## Vitis vinifera ATP synthase delta chain, chloroplastic (VIT_18s0164g00030)

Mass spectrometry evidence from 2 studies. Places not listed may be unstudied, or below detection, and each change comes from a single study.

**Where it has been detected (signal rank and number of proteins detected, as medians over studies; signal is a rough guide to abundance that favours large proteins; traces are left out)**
• leaf: no. 100 of 2900 (1 study)
• leaf (Vitis vinifera with Grapevine red blotch virus): no. 110 of 3000 (1 study)
• young leaf: no. 200 of 2400 (1 study)
• young leaf (Vitis vinifera with Grapevine red blotch virus): no. 230 of 2400 (1 study)
• leaf petiole: no. 800 of 3900 (1 study)
• leaf petiole (Vitis vinifera with Grapevine red blotch virus): no. 860 of 4000 (1 study)
• berry mesocarp: no. 770 of 1400 (1 study)

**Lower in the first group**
• veraison vs pre-veraison, in berry mesocarp of Niagara Rosada grapevine: 1.6x (n=3)